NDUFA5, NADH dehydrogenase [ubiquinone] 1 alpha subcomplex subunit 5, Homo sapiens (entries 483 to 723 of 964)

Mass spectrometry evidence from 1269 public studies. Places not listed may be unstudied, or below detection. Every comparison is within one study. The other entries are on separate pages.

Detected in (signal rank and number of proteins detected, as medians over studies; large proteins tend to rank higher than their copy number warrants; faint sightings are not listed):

A673 cells	rank 2000 of 6300 (1 study)
skin fibroblasts	rank 1600 of 4100 (6 studies, 820 to 3100)
SaOS-2 cells	rank 2100 of 7000 (1 study)
NCI-H2030 cells	rank 1900 of 5600 (2 studies, 1600 to 2300)
skin	rank 1500 of 3400 (9 studies, middle half 1300 to 2200)
aortic valve	rank 1600 of 3800 (1 study)
monocyte-derived mature dendritic cells (Homo sapiens with Human alphaherpesvirus 2)	rank 1600 of 3900 (1 study)
HGEK-16 gingival keratinocytes	rank 1400 of 3100 (1 study)
monocyte-derived mature dendritic cells	rank 1600 of 3900 (1 study)
brain organoids (Homo sapiens with Oropouche virus)	rank 1900 of 5200 (1 study)
RC-K8 cells	rank 2300 of 7800 (1 study)
A-498 cells	rank 1900 of 5300 (2 studies, 930 to 2900)
A431/CCKBR cells	rank 1600 of 3500 (1 study)
Calu-3 cells	rank 2300 of 7400 (2 studies, 2200 to 2300)
CD4+CCR6+ T cells	rank 1800 of 5000 (1 study)
H1688 cells	rank 1200 of 2200 (1 study)
NT2-D1 cells	rank 1800 of 4800 (1 study)
N/TERT keratinocytes	rank 1800 of 4700 (1 study)
colon organoids	rank 1500 of 3300 (3 studies, 1300 to 2000)
left atrial appendage	rank 1200 of 2200 (1 study)
PNT1A cells	rank 1900 of 5300 (1 study)
U2OS cells	rank 2000 of 5400 (17 studies, middle half 1400 to 2300)
foreskin fibroblasts	rank 1500 of 3000 (3 studies, 1300 to 3700)
SW620 cells	rank 2200 of 6500 (5 studies, 730 to 3100)
acute myeloid leukemia cells	rank 1800 of 4300 (1 study)
UPMM2 cells	rank 1500 of 3000 (1 study)
MDA-MB-231 cells	rank 1800 of 4700 (30 studies, middle half 1700 to 2700)
C3A cells	rank 1600 of 3400 (1 study)
coronary artery smooth muscle cells	rank 1600 of 3600 (2 studies, 1500 to 1700)
CD3+ T cells	rank 1500 of 3100 (1 study)
HGEK-16 gingival keratinocytes (Homo sapiens with Aggregatibacter aphrophilus)	rank 1600 of 3300 (1 study)
MOLT-16 cells	rank 1600 of 3400 (1 study)
bone marrow mesenchymal progenitor cells	rank 1600 of 3500 (1 study)
regulatory T cells	rank 1500 of 3100 (1 study)
frontal lobe	rank 1500 of 3000 (1 study)
OVSAHO cells	rank 1900 of 5000 (1 study)
induced neurons	rank 2100 of 5900 (5 studies, 750 to 2400)
fibroblasts (Homo sapiens with human cytomegalovirus)	rank 2200 of 6600 (1 study)
bone marrow leukemic blasts	rank 1300 of 2200 (1 study)
adipose tissue mast cells	rank 1500 of 3000 (1 study)
HGEK-16 gingival keratinocytes (Homo sapiens with Aggregatibacter aphrophilus with Aggregatibacter actinomycetemcomitans)	rank 1600 of 3300 (1 study)
HPB-ALL cells	rank 1600 of 3200 (1 study)
iPSC-derived astrocytes	rank 2300 of 6900 (3 studies, 1100 to 3100)
SK-OV-3 cells	rank 1700 of 3900 (5 studies, 120 to 2900)
bronchial epithelial cells (Homo sapiens with Severe acute respiratory syndrome coronavirus 2)	rank 2000 of 5400 (1 study)
neural stem cell spheroids	rank 1400 of 2600 (1 study)
glioblastoma tumor	rank 1600 of 3100 (1 study)
CFPAC-1 cells	rank 1300 of 2200 (2 studies, 1200 to 1400)
sputum	rank 1400 of 2600 (1 study)
HSMM-C3 cells	rank 1800 of 4100 (1 study)
BJ-5ta cells	rank 2200 of 6400 (1 study)
naive pluripotent stem cells	rank 1800 of 4300 (1 study)
HFFF-TERT fibroblasts (Homo sapiens with Human betaherpesvirus 5)	rank 2300 of 7000 (2 studies, 2000 to 2700)
bronchial epithelial cells (Homo sapiens with Severe acute respiratory syndrome-related coronavirus)	rank 2100 of 5400 (1 study)
AC16 cells (Homo sapiens with Severe acute respiratory syndrome coronavirus 2)	rank 1900 of 4400 (1 study)
myoblasts	rank 1600 of 3400 (1 study)
UPMM3 cells	rank 1600 of 3200 (1 study)
intrahepatic cholangiocarcinoma cell lines	rank 1400 of 2700 (1 study)
dermal microvascular endothelial cells	rank 2300 of 6700 (2 studies, 1800 to 2800)
2102Ep cells	rank 1600 of 3200 (1 study)
lung	rank 2100 of 5300 (6 studies, 970 to 2900)
HK-2 cells (Homo sapiens with Severe acute respiratory syndrome coronavirus 2)	rank 1900 of 4300 (1 study)
blood platelets	rank 1700 of 3700 (2 studies, 940 to 2500)
Hs 578T cells	rank 2200 of 5800 (1 study)
H460 cells	rank 2000 of 4800 (2 studies, 1200 to 2800)
urothelial cells	rank 2500 of 7500 (1 study)
iPSC-derived neural cells	rank 2600 of 8300 (1 study)
THP-1 cells (Homo sapiens with Mycobacterium marinum)	rank 1600 of 3100 (1 study)
infrarenal aorta	rank 1400 of 2300 (1 study)
PEER cells	rank 1700 of 3400 (1 study)
OE33 cells	rank 2000 of 4600 (2 studies, 1100 to 2800)
intermediate monocytes	rank 1900 of 4100 (1 study)
RKO cells	rank 2300 of 6500 (6 studies, 370 to 4600)
MCF7 and T47D cells	rank 2500 of 7400 (1 study)
fibroblasts	rank 2000 of 4700 (5 studies, 1300 to 3800)
mammary xenograft tumor (Homo sapiens with Mus musculus)	rank 2600 of 8100 (1 study)
monocyte-derived dendritic cells	rank 1300 of 2100 (1 study)
BT-549 cells	rank 2400 of 7000 (3 studies, 1200 to 4100)
renal proximal tubular epithelial cells	rank 2500 of 7500 (1 study)
SK-HEP-1 cells	rank 1800 of 3600 (1 study)
urothelial cells (Homo sapiens with BK polyomavirus)	rank 2500 of 7500 (1 study)
Caco-2 cells (Homo sapiens with Severe acute respiratory syndrome coronavirus 2)	rank 2000 of 4900 (3 studies, 1300 to 3100)
podocytes	rank 1400 of 2400 (1 study)
breast cell lines	rank 1400 of 2300 (1 study)
Calu-3 cells (Homo sapiens with Severe acute respiratory syndrome coronavirus 2)	rank 2500 of 7400 (4 studies, 1900 to 3100)
myotubes	rank 1800 of 3700 (2 studies, 800 to 2800)
T2 cells	rank 2000 of 4700 (1 study)
skin tumor	rank 2400 of 6500 (1 study)
OE19 cells	rank 1700 of 3200 (1 study)
iPSC-derived endothelial cells	rank 2400 of 6700 (1 study)
SUM159PT cells	rank 2200 of 5600 (6 studies, 680 to 3600)
U937 cells	rank 2200 of 5400 (6 studies, 800 to 3000)
myoblasts (Homo sapiens with Zika virus)	rank 1700 of 3300 (1 study)
pancreatic tumor epithelium	rank 1700 of 3200 (1 study)
HFF-1 cells (Homo sapiens with Human betaherpesvirus 5)	rank 2100 of 5100 (1 study)
neural stem cells	rank 2800 of 8400 (2 studies, 2400 to 3100)
intestine	rank 1400 of 2200 (1 study)
lymphoma cell lines	rank 2900 of 9100 (1 study)
MRC-5 cells	rank 2100 of 4700 (2 studies, 1700 to 2400)
liver sinusoidal endothelial cells	rank 2500 of 6800 (1 study)
SK-MEL-2 cells	rank 2500 of 6600 (1 study)
olfactory neuroepithelial cells	rank 1700 of 2900 (1 study)
MDA-MB-468 cells	rank 2300 of 5600 (5 studies, 1000 to 3300)
Caco-2 cells	rank 2200 of 5200 (5 studies, 1300 to 3000)
lung tumor	rank 2100 of 4700 (5 studies, 880 to 3700)
oral squamous cell carcinoma	rank 2100 of 4600 (1 study)
OKF6/TERT1 cells	rank 2000 of 4100 (1 study)
LN-18 cells	rank 1500 of 2300 (1 study)
U1 cells (Homo sapiens with Human immunodeficiency virus 1)	rank 2500 of 6400 (1 study)
Panc 10.05 cells	rank 2300 of 5500 (1 study)
renal proximal tubular epithelial cells (Homo sapiens with BK polyomavirus)	rank 2700 of 7500 (1 study)
endothelial cells	rank 2000 of 4300 (1 study)
low-density neutrophils	rank 1800 of 3200 (1 study)
HPAF-II cells	rank 1900 of 3800 (2 studies, 1400 to 2500)
HT-1080 cells	rank 2500 of 6600 (4 studies, 740 to 3900)
activated CD4+ T cells	rank 1800 of 3400 (1 study)
SK-N-BE(2) cells	rank 2500 of 6600 (2 studies, 1400 to 3700)
Huh7 cells (Homo sapiens with Severe acute respiratory syndrome coronavirus 2)	rank 2400 of 5900 (2 studies, 1600 to 3200)
glioblastoma cells	rank 2300 of 5400 (4 studies, 850 to 3000)
JHOC-5 cells	rank 2600 of 6900 (2 studies, 2500 to 2700)
PL45 cells	rank 1600 of 2500 (1 study)
pancreatic stroma	rank 2300 of 5300 (1 study)
gingival fibroblasts (Homo sapiens with Human alphaherpesvirus 1)	rank 2300 of 5200 (1 study)
KM12C cells	rank 2600 of 6800 (1 study)
OVCAR-8 cells	rank 2500 of 6300 (2 studies, 2300 to 2700)
SF188 cells	rank 1700 of 2800 (1 study)
vertebra	rank 2400 of 5700 (1 study)
UM-UC-3 cells	rank 2100 of 4100 (2 studies, 1900 to 2200)
ERα-CALUX cells	rank 2200 of 4700 (1 study)
SKOV3-IP1 cells	rank 2500 of 6300 (1 study)
Huh7 cells (Homo sapiens with MERS coronavirus)	rank 2600 of 6900 (1 study)
iPSC-derived neuronal cells	rank 2800 of 7600 (1 study)
LS1034 cells	rank 2800 of 7900 (1 study)
WaGa cells (Homo sapiens with Merkel cell polyomavirus)	rank 2100 of 4200 (1 study)
293T cells	rank 2400 of 5400 (2 studies, 1000 to 3700)
iPSC-derived retinal pigment epithelium	rank 2800 of 7600 (1 study)
pancreatic islets	rank 2200 of 4700 (3 studies, 1900 to 2900)
skull	rank 2300 of 5100 (1 study)
astrocytes	rank 2200 of 4800 (2 studies, 1200 to 3300)
stem cell-derived cardiomyocyte aggregates	rank 2000 of 4000 (1 study)
skeletal muscle myotubes	rank 1900 of 3400 (2 studies, 1700 to 2200)
NALM-6 cells	rank 3000 of 8100 (1 study)
Burkitt lymphoma tumor	rank 2300 of 4900 (1 study)
macrophages	rank 2100 of 3900 (1 study)
midbrain organoids	rank 1600 of 2500 (1 study)
Hep3B2.1-7 cells	rank 2700 of 6600 (1 study)
IGROV1 cells	rank 2400 of 5200 (1 study)
hESC-derived organoids	rank 2900 of 7200 (1 study)
HBLAK cells	rank 1700 of 2400 (1 study)
NCI-H929 cells	rank 3200 of 8500 (1 study)
SNU-C5 cells (Homo sapiens with Escherichia coli)	rank 3300 of 9100 (1 study)
exocrine pancreas parenchyma	rank 1700 of 2500 (1 study)
A549-hACE2 cells	rank 2800 of 6700 (1 study)
GP2d cells	rank 2700 of 6200 (1 study)
SW1710 cells	rank 1700 of 2500 (1 study)
HFFF2 cells	rank 2900 of 6700 (1 study)
platelets	rank 2100 of 3500 (3 studies, 1700 to 2200)
SNU-C5 cells	rank 3100 of 8000 (1 study)
blood neutrophils	rank 2200 of 4000 (5 studies, 1900 to 3400)
iPSC-derived midbrain progenitor cells	rank 2900 of 6700 (1 study)
LX-2 cells	rank 3000 of 7300 (2 studies, 2600 to 3400)
skin-derived mast cells	rank 2300 of 4100 (1 study)
MOLT-4 cells	rank 2600 of 5600 (2 studies, 2400 to 2900)
pericytes (Homo sapiens with Severe acute respiratory syndrome coronavirus 2)	rank 2900 of 6500 (1 study)
trophectoderm-like cells	rank 3300 of 8600 (1 study)
articular chondrocytes	rank 3000 of 7200 (1 study)
nasal epithelium ALI culture	rank 2300 of 4300 (1 study)
Expi293F cells	rank 2100 of 3400 (1 study)
A549-hACE2 cells (Homo sapiens with Severe acute respiratory syndrome coronavirus 2)	rank 3000 of 6700 (1 study)
valve interstitial cells	rank 3100 of 7600 (1 study)
nasal epithelium ALI culture (Homo sapiens with Severe acute respiratory syndrome coronavirus 2)	rank 2400 of 4300 (1 study)
KM12SM cells	rank 3000 of 6700 (1 study)
LN-229 cells	rank 1900 of 2900 (1 study)
RERF-LC-KJ cells	rank 2100 of 3300 (1 study)
glioma stem cells	rank 3400 of 8500 (2 studies, 2000 to 4700)
SNU-423 cells	rank 3000 of 6600 (1 study)
bladder cancer cell lines	rank 2500 of 4900 (1 study)
trophoblast stem cells	rank 2600 of 5200 (2 studies, 1800 to 3500)
CaOV3 cells	rank 2600 of 5000 (1 study)
ES-2 cells	rank 2500 of 4800 (1 study)
AML blasts	rank 2800 of 5800 (2 studies, 1300 to 4200)
MKL-1 cells (Homo sapiens with Merkel cell polyomavirus)	rank 2300 of 3900 (1 study)
NCI-H1650 cells	rank 2100 of 3300 (1 study)
tumor pericytes	rank 2700 of 5600 (1 study)
K029A cells	rank 2900 of 6300 (1 study)
SW480 and SW620 cells	rank 2200 of 3700 (1 study)
bone marrow stromal stem cells	rank 2300 of 3700 (1 study)
cancer-associated fibroblasts	rank 3100 of 6700 (2 studies, 1700 to 4400)
NIH:OVCAR-3 cells	rank 2700 of 4900 (1 study)
WPMY-1 cells	rank 2100 of 3100 (1 study)
cartilage chondrocytes	rank 2100 of 3100 (1 study)
BT-474 cells	rank 3000 of 6100 (3 studies, 710 to 4000)
placenta barrier model	rank 3200 of 7000 (1 study)
AGS cells	rank 2800 of 5300 (3 studies, 1600 to 3200)
stem cell-derived islets	rank 2600 of 4700 (1 study)
OECM-1 cells	rank 3200 of 6700 (1 study)
pericytes (Homo sapiens with Human immunodeficiency virus 1 with Severe acute respiratory syndrome coronavirus 2)	rank 3100 of 6500 (1 study)
MUTZ-3 cells	rank 2500 of 4200 (1 study)
HFFF2 cells (Homo sapiens with Human betaherpesvirus 5)	rank 3200 of 6800 (1 study)
melanoma	rank 3000 of 6100 (2 studies, 2000 to 4100)
ARPE-19 cells	rank 3200 of 6600 (2 studies, 1700 to 4600)
metastatic pancreatic ductal adenocarcinoma tumor	rank 3300 of 7000 (1 study)
cultured breast cell line	rank 3300 of 6900 (1 study)
dermal lymphatic endothelial cells	rank 2800 of 4600 (1 study)
GSC456 glioblastoma stem cells	rank 3400 of 7000 (1 study)
astrocytes (Homo sapiens with Severe acute respiratory syndrome coronavirus 2)	rank 3000 of 5600 (1 study)
colorectal adenoma	rank 2900 of 5200 (2 studies, 2600 to 3200)
fibroblasts (Homo sapiens with Human betaherpesvirus 5)	rank 3400 of 6900 (1 study)
cortical organoids	rank 2900 of 4900 (3 studies, 1700 to 3000)
NCI-H1568 cells	rank 3500 of 7200 (1 study)
ovarian carcinoma	rank 2800 of 4400 (1 study)
KURAMOCHI cells	rank 3000 of 5100 (1 study)
293T cells (Homo sapiens with Severe acute respiratory syndrome coronavirus 2)	rank 3700 of 7600 (1 study)
astrocytes (Homo sapiens with Human immunodeficiency virus 1 with Severe acute respiratory syndrome coronavirus 2)	rank 3200 of 5600 (1 study)
pancreatic stellate cells	rank 2800 of 4200 (1 study)
LS174T cells	rank 3300 of 6000 (1 study)
iPSC-derived astrocytes (Homo sapiens with JC polyomavirus)	rank 3800 of 7600 (1 study)
embryoid bodies	rank 3800 of 7200 (1 study)
pelvis	rank 3300 of 5400 (1 study)
pericytes	rank 3700 of 6500 (1 study)
Ishikawa cells	rank 3800 of 6800 (1 study)
JJN-3 cells	rank 4200 of 8400 (1 study)
LNCaP AI cells	rank 3800 of 6700 (1 study)
HFFF-TERT fibroblasts	rank 3800 of 6900 (2 studies, 2600 to 5000)
patient-derived tumoroids	rank 3800 of 6600 (1 study)
OCI-Ly1 cells	rank 4100 of 7900 (1 study)
HFFF-TERT fibroblasts (Homo sapiens with Vaccinia virus)	rank 3900 of 6900 (2 studies, 2700 to 5100)
Huh7 cells (Homo sapiens with SARS coronavirus)	rank 3800 of 6500 (1 study)
D283 Med cells	rank 4600 of 9600 (1 study)
HaCaT cells (Homo sapiens with Human alphaherpesvirus 1)	rank 3800 of 6600 (1 study)
MDA-MB-231-LM2 cells	rank 3600 of 5600 (1 study)
KCNR cells	rank 4600 of 8700 (1 study)
LM2 cells	rank 4400 of 7400 (1 study)
choroid plexus organoids	rank 4100 of 6300 (1 study)
TIG-3 cells	rank 4200 of 6700 (1 study)
ovarian clear cell carcinoma cells	rank 4200 of 6100 (1 study)
kidney tubular epithelial cells	rank 5100 of 9200 (1 study)
tumor	rank 4200 of 6200 (1 study)
SEM cells	rank 4900 of 8100 (1 study)
TEX cells	rank 4400 of 6800 (1 study)
cervical squamous cell carcinoma cells	rank 4300 of 6300 (1 study)